Title: Sowahc – Ankyrin repeat domain-containing protein SOWAHC, Mus musculus

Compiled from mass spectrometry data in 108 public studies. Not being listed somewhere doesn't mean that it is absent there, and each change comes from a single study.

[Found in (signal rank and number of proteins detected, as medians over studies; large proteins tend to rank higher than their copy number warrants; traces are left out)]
splenic red pulp macrophages: rank 480 of 6400 (1 study)
Hepa 1-6 cells: rank 1800 of 7800 (1 study)
cultured microglia: rank 1900 of 7000 (1 study)
alveolar macrophages: rank 1500 of 4000 (1 study)
liver-recruited macrophages: rank 1900 of 4600 (1 study)
bone marrow inflammatory monocytes: rank 2400 of 6700 (1 study)
spinal cord macrophages: rank 2700 of 8400 (1 study)
dentate gyrus: rank 2200 of 4700 (1 study)
RAW264.7 cells: rank 1900 of 2800 (1 study)
peritoneal macrophages: rank 3000 of 6800 (1 study)
paw skin: rank 3000 of 6900 (2 studies, 1900 to 4100)
colon epithelium (Mus musculus with Citrobacter rodentium): rank 2900 of 6300 (1 study)
large intestine: rank 3200 of 7300 (1 study)
bone marrow: rank 3000 of 6200 (1 study)
hepatoma cells: rank 3600 of 8600 (1 study)
microglia: rank 3200 of 6700 (6 studies, 1600 to 3700)
sciatic nerve: rank 2400 of 3800 (2 studies, 1700 to 3100)
B cells: rank 3400 of 7500 (1 study)
gonadal adipose tissue: rank 3200 of 6400 (1 study)
distal colon: rank 3100 of 6000 (1 study)
epididymal white adipose tissue: rank 3100 of 5500 (2 studies, 3000 to 3300)
visceral adipose tissue: rank 4000 of 8700 (1 study)
subcutaneous adipose tissue: rank 4100 of 8700 (1 study)
MIN6 cells: rank 4100 of 8300 (1 study)
testis: rank 4200 of 8900 (2 studies, 3900 to 4600)
glomeruli: rank 4500 of 9700 (1 study)
lung: rank 3800 of 7000 (7 studies, 3400 to 6200)
AML cells: rank 3400 of 5600 (1 study)
small intestine: rank 3300 of 5200 (1 study)
cortex: rank 3800 of 6700 (1 study)
hippocampus: rank 3900 of 6800 (1 study)
cortical neurons: rank 4400 of 8600 (1 study)
midbrain: rank 3400 of 5100 (1 study)
pancreatic islets: rank 4400 of 8400 (3 studies, 3400 to 5000)
kidney glomerulus: rank 4500 of 8800 (1 study)
astrocytes: rank 4000 of 6800 (2 studies, 3100 to 4800)
brown adipose tissue: rank 3700 of 6000 (3 studies, 1800 to 4200)
colon: rank 4500 of 8200 (4 studies, 2700 to 5600)
liver: rank 4200 of 7200 (10 studies, middle half 3800 to 5500)
colon epithelial cells: rank 4200 of 7300 (2 studies, 3600 to 4900)
brain: rank 4800 of 9400 (3 studies, 4400 to 5600)
ovary: rank 3900 of 5900 (1 study)
stomach: rank 4400 of 7700 (2 studies, 3800 to 5100)
forebrain: rank 4400 of 7600 (1 study)
subcutaneous white adipose tissue: rank 4300 of 7100 (2 studies, 3200 to 5400)
proximal colon: rank 4000 of 5900 (1 study)
bone marrow-derived macrophages: rank 4200 of 6400 (2 studies, 4000 to 4400)
small cell lung cancer cells: rank 4000 of 5700 (1 study)
ML-1 cells: rank 4400 of 7000 (1 study)
MutuDC cells: rank 4200 of 6400 (1 study)
pancreatic cancer cells: rank 4400 of 7100 (1 study)
glomerulus: rank 4200 of 6200 (2 studies, 4100 to 4400)
podocytes: rank 4600 of 7400 (1 study)
embryo head: rank 4700 of 7400 (1 study)
adipose tissue: rank 4400 of 6500 (1 study)
thalamus: rank 5100 of 8800 (1 study)
spleen: rank 5000 of 7800 (2 studies, 3600 to 6400)
NIH-3T3 cells: rank 4700 of 6800 (1 study)
striatum: rank 4800 of 7000 (2 studies, 3500 to 6100)
IMG microglial cells: rank 5100 of 7700 (2 studies, 5000 to 5200)
posterior presomitic mesoderm: rank 5100 of 7800 (1 study)
CD8+ T cells: rank 5200 of 7700 (1 study)
gonadal white adipocytes: rank 5200 of 7600 (1 study)
kidney: rank 5100 of 7500 (4 studies, 3400 to 5700)
retina: rank 5100 of 7300 (1 study)
cerebral cortex: rank 5700 of 8600 (1 study)
mammary xenograft tumor (Homo sapiens with Mus musculus): rank 5600 of 8300 (1 study)
embryonic fibroblasts: rank 5800 of 8900 (2 studies, 5600 to 6000)
anterior presomitic mesoderm: rank 5400 of 7800 (1 study)

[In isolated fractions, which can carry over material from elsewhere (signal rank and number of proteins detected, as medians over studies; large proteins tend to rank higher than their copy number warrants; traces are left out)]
bone marrow-derived dendritic cells, phagosomes: rank 340 of 2300 (1 study)

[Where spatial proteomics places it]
cytoplasm: liver

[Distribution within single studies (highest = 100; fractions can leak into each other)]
cultured microglia 100, microglia 26, BV-2 cells 4
paw skin 100, sciatic nerve 20, dorsal root ganglion 10, dorsal spinal cord 5

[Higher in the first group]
anti-IgM (40 h) vs naive, in B cells purified from lymph nodes of adult C57BL/6 mice: quantified only in IgM (n=3)
anti-IgM + anti-CD40 (40 h) vs naive, in B cells purified from lymph nodes of adult C57BL/6 mice: quantified only in IgM + CD40 (n=3)
T-cadherin siRNA vs control siRNA, in C2C12 mouse myotubes: 1.8-fold (n=4)
CD3/CD28 activation for 48 h vs non-stimulated, empty vector, in primary CD4+ T cells from mice transduced with an empty vector: quantified only in Control 48 h (n=4)
LPS (24 h) vs untreated, in MARCKS knockout cells, in immortalized mouse macrophages with CRISPR MARCKS knockout: quantified only in KO LPS 24 h (n=3)
Slc6a6 (TauT) knockout vs wild type, in Lin-negative leukemia stem cells sorted from spleens of leukemic mice: 3.3-fold (n=5)
hepatocyte Tsc1 knockout with RagA GTP vs wild type, in livers of adult female mice after 24 h fasting: 1.6-fold (n=4)
hepatocyte-specific Atg7 knockout vs control, in cytoplasmic fraction of livers from 3-month-old C57BL/6 mice: 4.4-fold
hepatocyte Atg7 knockout with p62 S351A vs control, in cytoplasmic fraction of livers from 3-month-old C57BL/6 mice: 3.3-fold
high-fat diet vs normal chow diet, in liver of mice: 1.5-fold (n=8)
Neisseria OMVs (50 µg/mL, 24 h) vs PBS, in mouse macrophages in culture: 2.8-fold (n=3)
LPS (100 ng/ml, 24 h) vs untrained, in macrophages differentiated in culture from mouse Hoxb8 progenitors with M-CSF: 1.8-fold (n=4)
poly(I:C) (10 µg/ml, 24 h) vs untrained, in macrophages differentiated in culture from mouse Hoxb8 progenitors with M-CSF: 1.7-fold (n=4)
CpG vs mock, in MutuDC dendritic cell line from mouse: 2.8-fold (n=3)
zygotene vs leptotene spermatocytes, in sorted male germ cells from mouse testis: 1.6-fold (n=3)
pathogenic Th2 (TSLP + anti-GITR) vs classical Th2 polarisation, in HDAC1 knockout cells, in in vitro polarised CD4+ T cells from spleen and lymph nodes of mice: 2-fold (n=4)

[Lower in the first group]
wild-type C. rodentium-attached cells (6 dpi) vs uninfected, in EpCAM+ colonic epithelial cells sorted from distal colon of C57BL/6 mice: 2.3-fold (n=3)
CRM12 C. rodentium-attached cells (6 dpi) vs uninfected, in EpCAM+ colonic epithelial cells sorted from distal colon of C57BL/6 mice: 2-fold (n=3)
treated vs untreated, in distal colon of mice: 1.5-fold (n=8)
Lonp1 siRNA knockdown vs non-targeting siRNA, both in Clpp knockout cells, in immortalized mouse embryonic fibroblasts: quantified only in CLPP KO (n=3)
lanifibranor (30 mg/kg, 21 days) vs vehicle, in liver of female Lal-/- (lysosomal acid lipase-deficient) mice: 1.7-fold (n=4)
32 °C vs 37 °C, both in 350 mOsm/l medium, in quiescent primary lung fibroblasts from mice, grown to confluence in culture: 1.4-fold (n=2)

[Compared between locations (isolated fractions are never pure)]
kidney vs liver, ZT4, in Mus musculus nuclear extract: 1.6-fold higher (n=3)

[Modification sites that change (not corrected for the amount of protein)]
S204 phosphorylation (Q8C0J6): norepinephrine (30 min) vs untreated, in isolated pancreatic islets of mice: 1.3-fold higher (n=3)
S205 phosphorylation (Q8C0J6): BCNU and auranofin (2 h) vs untreated, both stimulated with insulin, in 3T3-L1 adipocytes differentiated in culture from fibroblasts: 2-fold lower (n=4)
S205 phosphorylation (Q8C0J6): norepinephrine (30 min) vs untreated, in isolated pancreatic islets of mice: 1.5-fold higher (n=3)
S391 phosphorylation (Q8C0J6): insulin (100 nM, 10 min) vs no insulin, in control cells, in mouse 3T3-L1 adipocytes differentiated in culture: 3.8-fold higher (n=6)
S391 phosphorylation (Q8C0J6): insulin (100 nM, 10 min) vs no insulin, in TNF-treated cells, in mouse 3T3-L1 adipocytes differentiated in culture: 1.9-fold higher (n=4)
S391 phosphorylation (Q8C0J6): insulin (100 nM, 10 min) vs no insulin, in MPQ-treated cells, in mouse 3T3-L1 adipocytes differentiated in culture: 4.4-fold higher (n=4)
S391 phosphorylation (Q8C0J6): insulin (100 nM, 10 min) vs no insulin, in antimycin A-treated cells, in mouse 3T3-L1 adipocytes differentiated in culture: 3.4-fold higher (n=4); this study has 2 more such comparisons